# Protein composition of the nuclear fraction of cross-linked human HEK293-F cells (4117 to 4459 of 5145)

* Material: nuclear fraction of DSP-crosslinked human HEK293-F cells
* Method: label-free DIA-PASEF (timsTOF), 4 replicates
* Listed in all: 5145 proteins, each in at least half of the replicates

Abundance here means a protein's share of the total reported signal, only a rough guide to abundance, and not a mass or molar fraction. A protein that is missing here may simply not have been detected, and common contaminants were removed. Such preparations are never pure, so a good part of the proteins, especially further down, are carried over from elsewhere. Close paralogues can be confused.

RELA [Q04206]: 12 ppm, detected in 3 of 4, known location: nucleus and cytoplasm; MAN2A2 [P49641]: 12 ppm, known location: Golgi; ZFP62 [Q8NB50]: 12 ppm, known location: nucleus; MAPRE3 [Q9UPY8]: 12 ppm, detected in 3 of 4, known location: cytoplasm and cytoskeleton; IGSF3 [O75054]: 12 ppm, known location: membrane; HAUS8 [Q9BT25]: 12 ppm, known location: cytoplasm and cytoskeleton; ZSCAN26 [Q16670]: 12 ppm, known location: nucleus; DOT1L [Q8TEK3]: 12 ppm, known location: nucleus; KLHL36 [Q8N4N3]: 12 ppm, detected in 3 of 4; AKR7A2 [O43488]: 12 ppm, known location: mitochondrion and Golgi; APLP2 [Q06481]: 12 ppm, known location: cell membrane and nucleus; HOXC13 [P31276]: 12 ppm, detected in 3 of 4, known location: nucleus; YIF1B [Q5BJH7]: 12 ppm, known location: endoplasmic reticulum and Golgi; RAD9A [Q99638]: 12 ppm, known location: nucleus; TRAPPC2L [Q9UL33]: 12 ppm, detected in 3 of 4, known location: cytoplasm and perinuclear region; TTF1 [Q15361]: 12 ppm, detected in 3 of 4, known location: nucleus and nucleolus.
GRK2 [P25098]: 12 ppm, detected in 3 of 4, known location: cytoplasm and cell membrane; ULK3 [Q6PHR2]: 12 ppm, detected in 3 of 4, known location: cytoplasm; STX16 [O14662]: 12 ppm, detected in 3 of 4, known location: Golgi and cytoplasm; CRACD [Q6ZU35]: 12 ppm, known location: cytoplasm and cytosol; AKAP12 [Q02952]: 12 ppm, known location: cytoplasm and cell cortex; UBE2O [Q9C0C9]: 12 ppm, detected in 3 of 4, known location: cytoplasm and nucleus; TAOK2 [Q9UL54]: 12 ppm, known location: cytoplasmic vesicle membrane and cytoplasm; DCTN6 [O00399]: 12 ppm, known location: cytoplasm and cytoskeleton; AS3MT [Q9HBK9]: 12 ppm, detected in 3 of 4, known location: cytoplasm and cytosol; RNF169 [Q8NCN4]: 12 ppm, known location: chromosome and nucleus; PLEKHA1 [Q5RGS4]: 12 ppm; ISYNA1 [Q9NPH2]: 12 ppm, known location: cytoplasm; XXYLT1 [Q8NBI6]: 12 ppm, known location: endoplasmic reticulum; MEMO1 [Q9Y316]: 12 ppm; PPP2R5E [Q16537]: 12 ppm, known location: cytoplasm; SF3B5 [Q9BWJ5]: 12 ppm, detected in 3 of 4, known location: nucleus.
TENM3 [Q9P273]: 12 ppm, known location: cell membrane and cell projection; C1orf198 [Q9H425]: 12 ppm, detected in 3 of 4, known location: cytoplasm; UBP1 [Q9NZI7]: 12 ppm, known location: nucleus; CAPN2 [P17655]: 12 ppm, known location: cytoplasm and cell membrane; IKBKG [Q9Y6K9]: 12 ppm, known location: cytoplasm and nucleus; LGALS1 [P09382]: 12 ppm, known location: secreted and extracellular space; CDV3 [Q9UKY7]: 12 ppm, known location: cytoplasm; DCPS [Q96C86]: 12 ppm, known location: cytoplasm and nucleus; SGPL1 [O95470]: 12 ppm, known location: endoplasmic reticulum; FAH [P16930]: 12 ppm, detected in 3 of 4; EXOC1 [Q9NV70]: 12 ppm, detected in 3 of 4, known location: midbody and midbody ring; CNTN1 [Q12860]: 12 ppm, known location: cell membrane; PURB [Q96QR8]: 12 ppm, known location: nucleus; ZC3H8 [Q8N5P1]: 12 ppm, known location: nucleus; AGL [P35573]: 12 ppm, known location: cytoplasm; SIRT2 [Q8IXJ6]: 12 ppm, known location: nucleus and cytoplasm.
NCOA1 [Q15788]: 12 ppm, known location: nucleus; TIGAR [Q9NQ88]: 12 ppm, known location: cytoplasm and nucleus; DOCK6 [Q96HP0]: 12 ppm, detected in 3 of 4, known location: cytoplasm and perinuclear region; VEZF1 [Q14119]: 12 ppm, known location: nucleus; BIRC6 [A0A8V8TQB4]: 12 ppm; OBSL1 [O75147]: 12 ppm, known location: cytoplasm and cytoskeleton; GNB1L [Q9BYB4]: 12 ppm, known location: cytoplasm and nucleus; PGM2 [Q96G03]: 12 ppm, detected in 3 of 4, known location: cytoplasm and cytosol; RELCH [A0A2R8Y566]: 12 ppm, detected in 3 of 4; YTHDF3 [Q7Z739]: 12 ppm, known location: cytoplasm and cytosol; CLPTM1 [O96005]: 12 ppm, detected in 3 of 4, known location: membrane; WEE1 [P30291]: 12 ppm, known location: nucleus; SH3PXD2B [A1X283]: 12 ppm, detected in 3 of 4, known location: cytoplasm and cell projection; ANGEL2 [Q5VTE6]: 12 ppm; SINHCAF [Q9NP50]: 12 ppm, known location: nucleus; BAIAP2L1 [Q9UHR4]: 12 ppm, known location: cytoplasm and cytoskeleton.
SYNE3 [Q6ZMZ3]: 12 ppm, known location: nucleus and rough endoplasmic reticulum; TBC1D23 [Q9NUY8]: 11 ppm, detected in 3 of 4, known location: Golgi and cytoplasmic vesicle; HOOK1 [Q9UJC3]: 11 ppm, known location: cytoplasm and cytoskeleton; EAPP [Q56P03]: 11 ppm, known location: cytoplasm and nucleus; SARS2 [Q9NP81]: 11 ppm, detected in 3 of 4, known location: mitochondrion; LRRFIP1 [Q32MZ4]: 11 ppm, known location: nucleus and cytoplasm; KBTBD4 [Q9NVX7]: 11 ppm, detected in 3 of 4; PHF1 [O43189]: 11 ppm, detected in 3 of 4, known location: nucleus and cytoplasm; COMMD1 [Q8N668]: 11 ppm, known location: nucleus and cytoplasm; ERCC5 [P28715]: 11 ppm, known location: nucleus and chromosome; CNDP2 [Q96KP4]: 11 ppm, detected in 3 of 4, known location: cytoplasm; SPC25 [Q9HBM1]: 11 ppm, known location: nucleus and chromosome; ZMPSTE24 [O75844]: 11 ppm, detected in 3 of 4, known location: endoplasmic reticulum and nucleus; EIF2D [P41214]: 11 ppm, known location: cytoplasm; PTOV1 [Q86YD1]: 11 ppm, known location: cytoplasm and nucleus; APP [P05067]: 11 ppm, detected in 3 of 4, known location: cell membrane and membrane.
GGCT [O75223]: 11 ppm; TBX18 [O95935]: 11 ppm, detected in 3 of 4, known location: nucleus; COG6 [Q9Y2V7]: 11 ppm, known location: Golgi; CAMSAP3 [Q9P1Y5]: 11 ppm, known location: cytoplasm and cytoskeleton; LRCH1 [Q9Y2L9]: 11 ppm, known location: cytoplasm; ASMTL [O95671]: 11 ppm, detected in 3 of 4; WDR41 [Q9HAD4]: 11 ppm, known location: cytoplasm; PUS1 [Q9Y606]: 11 ppm, detected in 3 of 4, known location: mitochondrion and nucleus; GNPNAT1 [Q96EK6]: 11 ppm, known location: Golgi and endosome membrane; PPP1R7 [Q15435]: 11 ppm, detected in 3 of 4, known location: nucleus; MACROD1 [Q9BQ69]: 11 ppm, known location: nucleus; SLX4 [Q8IY92]: 11 ppm, known location: nucleus; MCC [P23508]: 11 ppm, detected in 3 of 4, known location: cell membrane and cell projection; TBX2 [Q13207]: 11 ppm, known location: nucleus; WASHC3 [Q9Y3C0]: 11 ppm, detected in 3 of 4, known location: early endosome; HOMER1 [Q86YM7]: 11 ppm, known location: cytoplasm and postsynaptic density.
SIRT6 [Q8N6T7]: 11 ppm, known location: nucleus and chromosome; ZBTB39 [O15060]: 11 ppm, known location: nucleus; MAGED4 [Q96JG8]: 11 ppm; PPIC [P45877]: 11 ppm, known location: cytoplasm; IKZF3 [Q9UKT9]: 11 ppm, detected in 3 of 4, known location: nucleus and cytoplasm; SPATS2L [Q9NUQ6]: 11 ppm, known location: cytoplasm and nucleus; ELF1 [P32519]: 11 ppm, known location: nucleus; TTI1 [O43156]: 11 ppm, known location: cytoplasm; EFR3B [Q9Y2G0]: 11 ppm, detected in 3 of 4, known location: cell membrane and cytoplasm; ARHGEF7 [A0A8V8TQ72]: 11 ppm, detected in 3 of 4; TSC2 [A0A2R8YDR3]: 11 ppm; HOXC6 [P09630]: 11 ppm, detected in 3 of 4, known location: nucleus; CPPED1 [Q9BRF8]: 11 ppm, detected in 3 of 4, known location: cytoplasm; EYA4 [O95677]: 11 ppm, known location: cytoplasm and nucleus; MRPS6 [P82932]: 11 ppm, known location: mitochondrion; POGK [Q9P215]: 11 ppm, known location: nucleus.
MTAP [Q13126]: 11 ppm, known location: cytoplasm and nucleus; ADAM10 [O14672]: 11 ppm, known location: cell membrane and Golgi; ANXA3 [P12429]: 11 ppm; ME2 [P23368]: 11 ppm, detected in 2 of 4, known location: mitochondrion; VPS18 [Q9P253]: 11 ppm, known location: late endosome membrane and lysosome; DDAH2 [O95865]: 11 ppm, known location: cytoplasm and mitochondrion; SGTA [O43765]: 11 ppm, known location: cytoplasm and nucleus; PGP [A6NDG6]: 11 ppm; GRB10 [Q13322]: 11 ppm, known location: cytoplasm; NCKIPSD [Q9NZQ3]: 11 ppm, detected in 3 of 4, known location: nucleus; TBRG1 [Q3YBR2]: 11 ppm, known location: nucleus; COL4A2 [P08572]: 11 ppm, known location: secreted and extracellular space; CKAP2 [Q8WWK9]: 11 ppm, known location: cytoplasm and cytoskeleton; PTTG1 [O95997]: 11 ppm, detected in 3 of 4, known location: cytoplasm and nucleus; ALDH2 [P05091]: 11 ppm, known location: mitochondrion; NAA50 [E7EQ69]: 11 ppm.
WDR54 [Q9H977]: 11 ppm, known location: vesicle and cytoplasm; LRATD2 [Q96KN1]: 11 ppm; STK35 [Q8TDR2]: 11 ppm, known location: nucleus and nucleolus; ABCC1 [P33527]: 11 ppm, known location: cell membrane and basolateral cell membrane; SCFD2 [Q8WU76]: 11 ppm; AARSD1 [Q9BTE6]: 11 ppm, known location: cytoplasm; PTK2 [Q05397]: 11 ppm, detected in 3 of 4, known location: cell junction and focal adhesion; LRCH3 [Q96II8]: 11 ppm, known location: cytoplasm; UQCC5 [Q8WVI0]: 11 ppm, detected in 3 of 4, known location: mitochondrion; BACH2 [Q9BYV9]: 11 ppm, known location: cytoplasm and nucleus; CCDC127 [Q96BQ5]: 11 ppm; TMX4 [Q9H1E5]: 11 ppm, detected in 3 of 4, known location: nucleus and endoplasmic reticulum; ILK [Q13418]: 11 ppm, detected in 3 of 4, known location: cell junction and focal adhesion; ANXA4 [P09525]: 11 ppm, known location: zymogen granule membrane; HACL1 [Q9UJ83]: 11 ppm, known location: peroxisome; HSPA12A [O43301]: 11 ppm, known location: cytoplasm and nucleus.
PTPRG [P23470]: 11 ppm, known location: membrane; ZNF316 [A6NFI3]: 11 ppm, known location: nucleus; DSC2 [Q02487]: 11 ppm, detected in 3 of 4, known location: cell membrane and cell junction; CKAP2L [Q8IYA6]: 11 ppm, known location: cytoplasm and cytoskeleton; SPAG5 [Q96R06]: 11 ppm, known location: cytoplasm and cytoskeleton; NDUFA5 [Q16718]: 11 ppm, known location: mitochondrion; NFKBIL1 [Q9UBC1]: 11 ppm, known location: nucleus; NF1 [P21359]: 11 ppm, known location: nucleus and nucleolus; HRG [P04196]: 11 ppm, detected in 3 of 4, known location: secreted; RANBP17 [Q9H2T7]: 11 ppm, known location: cytoplasm and nucleus; KIF14 [Q15058]: 11 ppm, known location: nucleus and cytoplasm; MICU1 [Q9BPX6]: 11 ppm, detected in 3 of 4, known location: mitochondrion; PEX1 [O43933]: 11 ppm, known location: cytoplasm and cytosol; OGFOD3 [Q6PK18]: 11 ppm, known location: membrane; YAF2 [Q8IY57]: 11 ppm, known location: nucleus; WBP4 [O75554]: 11 ppm, known location: nucleus.
CNNM4 [Q6P4Q7]: 11 ppm, known location: cell membrane; CCNL2 [Q96S94]: 11 ppm, known location: nucleus and nucleoplasm; RMND5A [Q9H871]: 11 ppm, known location: nucleus and nucleoplasm; CDC42EP1 [Q00587]: 11 ppm, known location: endomembrane system and cytoplasm; FBXL18 [Q96ME1]: 11 ppm; LRP1 [Q07954]: 11 ppm, known location: cell membrane and membrane; WRAP73 [Q9P2S5]: 11 ppm, known location: cytoplasm and cytoskeleton; ATXN1L [P0C7T5]: 10 ppm, known location: nucleus and cell projection; RCC1L [Q96I51]: 10 ppm, detected in 3 of 4, known location: mitochondrion; GDAP2 [Q9NXN4]: 10 ppm, detected in 3 of 4; CCDC77 [Q9BR77]: 10 ppm; NAA40 [Q86UY6]: 10 ppm, known location: cytoplasm and nucleus; MAP2K4 [P45985]: 10 ppm, detected in 3 of 4, known location: cytoplasm and nucleus; ZNF746 [Q6NUN9]: 10 ppm, known location: cytoplasm and nucleus; COMMD3 [Q9UBI1]: 10 ppm, known location: cytoplasm and nucleus; MIOS [Q9NXC5]: 10 ppm, known location: lysosome.
HSPA14 [Q0VDF9]: 10 ppm, known location: cytoplasm and cytosol; ZKSCAN8 [Q15776]: 10 ppm, known location: nucleus; P3H3 [Q8IVL6]: 10 ppm, known location: endoplasmic reticulum; SPAG7 [O75391]: 10 ppm, detected in 3 of 4, known location: nucleus; XPA [P23025]: 10 ppm, detected in 3 of 4, known location: nucleus; PDIA5 [Q14554]: 10 ppm, known location: endoplasmic reticulum; PLEKHA5 [Q9HAU0]: 10 ppm, detected in 3 of 4, known location: cytoplasm; CHPF [Q8IZ52]: 10 ppm, known location: Golgi and cytoplasm; TBC1D15 [Q8TC07]: 10 ppm, known location: cytoplasm; HSD17B8 [Q92506]: 10 ppm, known location: mitochondrion; ZNF691 [Q5VV52]: 10 ppm, detected in 2 of 4, known location: nucleus; CAMK2G [Q13555]: 10 ppm, known location: sarcoplasmic reticulum membrane; RGS10 [O43665]: 10 ppm, detected in 3 of 4, known location: cytoplasm and cytosol; PIP4K2C [Q8TBX8]: 10 ppm, known location: endoplasmic reticulum and cytoplasm; TXNDC17 [Q9BRA2]: 10 ppm, known location: cytoplasm; DAD1 [P61803]: 10 ppm, detected in 3 of 4, known location: endoplasmic reticulum.
TRIM32 [Q13049]: 10 ppm, known location: cytoplasm and mitochondrion; EIF4E2 [O60573]: 10 ppm, known location: cytoplasm and p-body; PCDH9 [Q9HC56]: 10 ppm, detected in 3 of 4, known location: cell membrane; MICU2 [Q8IYU8]: 10 ppm, detected in 3 of 4, known location: mitochondrion; CLIP1 [P30622]: 10 ppm, known location: cytoplasm and cytoskeleton; ZWILCH [Q9H900]: 10 ppm, known location: chromosome and centromere; TGS1 [Q96RS0]: 10 ppm, known location: cytoplasm and nucleus; ZNF22 [P17026]: 10 ppm, known location: nucleus; PUS7L [Q9H0K6]: 10 ppm, detected in 3 of 4; MAP4K3 [Q8IVH8]: 10 ppm, detected in 3 of 4; ATP5F1E/ATP5F1EP2 [P56381]: 10 ppm, detected in 2 of 4, known location: mitochondrion; ZMYM6 [O95789]: 10 ppm, known location: nucleus; ZNF616 [Q08AN1]: 10 ppm, known location: nucleus; SLC2A1 [P11166]: 10 ppm, known location: cell membrane and melanosome; ZBED5 [Q49AG3]: 10 ppm, detected in 3 of 4; URI1 [O94763]: 10 ppm, known location: nucleus and cytoplasm.
BCS1L [Q9Y276]: 10 ppm, known location: mitochondrion; LRRC8A [Q8IWT6]: 10 ppm, known location: cell membrane and lysosome; MCL1 [Q07820]: 10 ppm, detected in 3 of 4, known location: membrane and cytoplasm; ATP6AP2 [A0A1B0GVB9]: 10 ppm, detected in 3 of 4; DCP1A [Q9NPI6]: 10 ppm, detected in 3 of 4, known location: cytoplasm and p-body; MICALL1 [Q8N3F8]: 10 ppm, known location: recycling endosome membrane and late endosome membrane; RANBP10 [Q6VN20]: 10 ppm, known location: cytoplasm and cytosol; FOXD2 [O60548]: 10 ppm, known location: nucleus; MGAT4B [Q9UQ53]: 10 ppm, detected in 3 of 4, known location: Golgi; UBE4B [O95155]: 10 ppm, detected in 3 of 4, known location: cytoplasm and nucleus; CTPS2 [Q9NRF8]: 10 ppm; TNRC6B [Q9UPQ9]: 10 ppm, known location: cytoplasm and p-body; CARHSP1 [Q9Y2V2]: 10 ppm, detected in 3 of 4, known location: cytoplasm and p-body; LTN1 [O94822]: 10 ppm, known location: cytoplasm and cytosol; SMG8 [Q8ND04]: 10 ppm; ICMT [O60725]: 10 ppm, detected in 3 of 4, known location: endoplasmic reticulum.
PRPF40B [Q6NWY9]: 10 ppm, detected in 3 of 4, known location: nucleus; MTHFD1L [Q6UB35]: 10 ppm, known location: mitochondrion; GFM1 [Q96RP9]: 10 ppm, known location: mitochondrion; FBXL3 [Q9UKT7]: 10 ppm, known location: nucleus and cytoplasm; ZNF598 [Q86UK7]: 10 ppm, detected in 3 of 4, known location: cytoplasm and cytosol; CSPG4 [Q6UVK1]: 10 ppm, known location: cell membrane and apical cell membrane; PEX7 [O00628]: 10 ppm, known location: cytoplasm and cytosol; RRN3 [Q9NYV6]: 10 ppm, known location: nucleus and nucleolus; EFNB1 [P98172]: 10 ppm, known location: cell membrane and membrane raft; IST1 [P53990]: 10 ppm, detected in 2 of 4, known location: cytoplasmic vesicle and cytoplasm; SYNM [O15061]: 10 ppm, known location: cytoplasm and cytoskeleton; COMTD1 [Q86VU5]: 10 ppm, detected in 3 of 4, known location: membrane; UNC119B [A6NIH7]: 10 ppm, known location: cell projection and cilium; ILVBL [A1L0T0]: 10 ppm, known location: endoplasmic reticulum; PRKACB [P22694]: 10 ppm, known location: cytoplasm and cell membrane; MLLT6 [P55198]: 10 ppm, detected in 3 of 4, known location: nucleus.
ZXDC [Q2QGD7]: 10 ppm, known location: nucleus; MRPS10 [P82664]: 10 ppm, detected in 3 of 4, known location: mitochondrion; DYNC2H1 [Q8NCM8]: 10 ppm, known location: cytoplasm and cytoskeleton; MTBP [Q96DY7]: 10 ppm; FOXG1 [P55316]: 10 ppm, detected in 3 of 4, known location: nucleus; TCF19 [Q9Y242]: 10 ppm, detected in 3 of 4, known location: nucleus; ABR [I3L4Y1]: 10 ppm; ANKRD54 [Q6NXT1]: 10 ppm, known location: nucleus and cytoplasm; MCAT [Q8IVS2]: 10 ppm, known location: mitochondrion; ATXN1 [P54253]: 10 ppm, detected in 3 of 4, known location: cytoplasm and nucleus; UBR1 [Q8IWV7]: 10 ppm, detected in 2 of 4, known location: cytoplasm and cytosol; COX5B [P10606]: 10 ppm, detected in 3 of 4, known location: mitochondrion; SORBS3 [O60504]: 10 ppm, known location: cell junction and cytoplasm; SIRT7 [Q9NRC8]: 9.9 ppm, detected in 3 of 4, known location: nucleus and nucleolus; WDR13 [Q9H1Z4]: 9.9 ppm, known location: nucleus; RFXAP [O00287]: 9.9 ppm, known location: nucleus.
RHBDD2 [Q6NTF9]: 9.9 ppm, known location: Golgi; EIF2B4 [Q9UI10]: 9.9 ppm, detected in 3 of 4, known location: cytoplasm and cytosol; ACAD11 [Q709F0]: 9.9 ppm, detected in 3 of 4, known location: peroxisome and mitochondrion; EPC1 [Q9H2F5]: 9.9 ppm, known location: nucleus and cytoplasm; MED12L [Q86YW9]: 9.9 ppm, detected in 3 of 4, known location: nucleus; FAM222B [Q8WU58]: 9.9 ppm, detected in 3 of 4; DDX28 [Q9NUL7]: 9.9 ppm, known location: nucleus and mitochondrion; ZNF646 [O15015]: 9.9 ppm, known location: nucleus; BEND7 [Q8N7W2]: 9.9 ppm, detected in 3 of 4; NUDT3 [O95989]: 9.9 ppm, detected in 2 of 4, known location: cytoplasm and nucleus; LPCAT1 [Q8NF37]: 9.9 ppm, known location: endoplasmic reticulum and Golgi; RNF220 [Q5VTB9]: 9.9 ppm, known location: cytoplasm and nucleus; KDM4A [O75164]: 9.9 ppm, known location: nucleus; CENPQ [Q7L2Z9]: 9.8 ppm, detected in 3 of 4, known location: nucleus and chromosome; RNF113A [O15541]: 9.8 ppm, known location: nucleus; RUFY3 [Q7L099]: 9.8 ppm, detected in 3 of 4, known location: cytoplasm and endomembrane system.
SDK1 [Q7Z5N4]: 9.8 ppm, known location: cell membrane and synapse; DNAAF10 [Q96MX6]: 9.8 ppm, known location: dynein axonemal particle; BCKDHA [P12694]: 9.8 ppm, detected in 3 of 4, known location: mitochondrion; NEMF [O60524]: 9.8 ppm, detected in 3 of 4, known location: cytoplasm and cytosol; REV1 [Q9UBZ9]: 9.8 ppm, known location: nucleus; ZCCHC9 [Q8N567]: 9.7 ppm, detected in 2 of 4, known location: nucleus and nucleolus; AMOTL2 [Q9Y2J4]: 9.7 ppm, known location: recycling endosome and cytoplasm; PPP1R2 [P41236]: 9.7 ppm, detected in 3 of 4; UGP2 [A0A7I2YQ74]: 9.7 ppm, detected in 3 of 4; NFS1 [Q9Y697]: 9.7 ppm, known location: mitochondrion and cytoplasm; PIP4P1 [Q86T03]: 9.7 ppm, known location: late endosome membrane and lysosome; P3H4 [Q92791]: 9.7 ppm, known location: endoplasmic reticulum; TULP3 [O75386]: 9.7 ppm, known location: nucleus and cell membrane; IPO13 [O94829]: 9.7 ppm, known location: cytoplasm and nucleus; ZFTRAF1 [P0DTL6]: 9.7 ppm, detected in 3 of 4, known location: cytoplasm and perinuclear region; APTX [Q7Z2E3]: 9.7 ppm, known location: nucleus and nucleoplasm.
UBE2D2 [P62837]: 9.7 ppm, detected in 2 of 4; RABEP1 [Q15276]: 9.7 ppm, known location: cytoplasm and early endosome; GAP43 [P17677]: 9.7 ppm, known location: cell membrane and cell projection; POMGNT2 [Q8NAT1]: 9.7 ppm, known location: endoplasmic reticulum; PTP4A1 [Q93096]: 9.6 ppm, detected in 3 of 4, known location: cell membrane and early endosome; EHBP1 [Q8NDI1]: 9.6 ppm, detected in 3 of 4, known location: cytoplasm and membrane; ZNF507 [Q8TCN5]: 9.6 ppm, known location: nucleus; ITPKA [P23677]: 9.6 ppm, detected in 3 of 4, known location: cytoplasm and cytoskeleton; CYB5R1 [Q9UHQ9]: 9.6 ppm, known location: membrane; ZNF771 [Q7L3S4]: 9.6 ppm, detected in 2 of 4, known location: nucleus; TNIK [Q9UKE5]: 9.6 ppm, known location: nucleus and cytoplasm; HMX1 [Q9NP08]: 9.6 ppm, known location: nucleus; GLMN [Q92990]: 9.6 ppm; TAMM41 [Q96BW9]: 9.6 ppm, known location: mitochondrion; EXOG [Q9Y2C4]: 9.6 ppm, detected in 3 of 4, known location: mitochondrion; DNAJC2 [Q99543]: 9.6 ppm, known location: nucleus and cytoplasm.
BDH2 [Q9BUT1]: 9.6 ppm, known location: cytoplasm; IFI16 [Q16666]: 9.5 ppm, detected in 3 of 4, known location: nucleus and cytoplasm; SNF8 [Q96H20]: 9.5 ppm, detected in 3 of 4, known location: cytoplasm and endosome membrane; PITRM1 [Q5JRX3]: 9.5 ppm, detected in 3 of 4, known location: mitochondrion; SHCBP1 [Q8NEM2]: 9.5 ppm, known location: midbody and cytoplasm; TBC1D10A [Q9BXI6]: 9.5 ppm, detected in 3 of 4, known location: cell projection and microvillus; BAG5 [Q9UL15]: 9.5 ppm; CACUL1 [Q86Y37]: 9.5 ppm; ARID4A [P29374]: 9.5 ppm, detected in 2 of 4, known location: nucleus; MRPL35 [Q9NZE8]: 9.5 ppm, detected in 2 of 4, known location: mitochondrion; RAB23 [Q9ULC3]: 9.5 ppm, known location: cell membrane and cytoplasm; COA6 [Q5JTJ3]: 9.5 ppm, detected in 2 of 4, known location: mitochondrion; RABGGTB [P53611]: 9.5 ppm, detected in 3 of 4; DPCD [Q9BVM2]: 9.4 ppm; MVK [Q03426]: 9.4 ppm, known location: cytoplasm and peroxisome; MKLN1 [Q9UL63]: 9.4 ppm, known location: cytoplasm and cytosol.
MANF [P55145]: 9.4 ppm, detected in 2 of 4, known location: secreted and endoplasmic reticulum; UXS1 [Q8NBZ7]: 9.4 ppm, known location: Golgi; TTC7B [Q86TV6]: 9.4 ppm, known location: cytoplasm and cytosol; DAB2IP [Q5VWQ8]: 9.3 ppm, known location: cytoplasm and cell membrane; WARS1 [P23381]: 9.3 ppm, known location: cytoplasm; SCLY [Q96I15]: 9.3 ppm, known location: cytoplasm and cytosol; SIPA1 [Q96FS4]: 9.3 ppm, detected in 3 of 4, known location: nucleus and cytoplasm; VPS13C [Q709C8]: 9.3 ppm, known location: mitochondrion and lipid droplet; RPUSD3 [Q6P087]: 9.3 ppm, known location: mitochondrion; MAFB [Q9Y5Q3]: 9.3 ppm, detected in 2 of 4, known location: nucleus; ARHGAP21 [Q5T5U3]: 9.3 ppm, known location: Golgi and cell junction; FBXL20 [Q96IG2]: 9.3 ppm, known location: cytoplasm; PTPRK [Q15262]: 9.3 ppm, known location: cell junction and adherens junction; GPN1 [Q9HCN4]: 9.2 ppm, detected in 3 of 4, known location: cytoplasm and nucleus; H3-3B [K7ES00]: 9.2 ppm, detected in 2 of 4; FAM111B [Q6SJ93]: 9.2 ppm.
TSEN2 [Q8NCE0]: 9.2 ppm, known location: nucleus and nucleolus; TBC1D4 [O60343]: 9.2 ppm, known location: cytoplasm; NHSL2 [Q5HYW2]: 9.2 ppm; BRF1 [Q92994]: 9.2 ppm, known location: nucleus; NAV1 [Q8NEY1]: 9.2 ppm, detected in 3 of 4, known location: cytoplasm and cytoskeleton; CASP7 [P55210]: 9.2 ppm, detected in 3 of 4, known location: cytoplasm and cytosol; CEP97 [Q8IW35]: 9.2 ppm, detected in 3 of 4, known location: cytoplasm and cytoskeleton.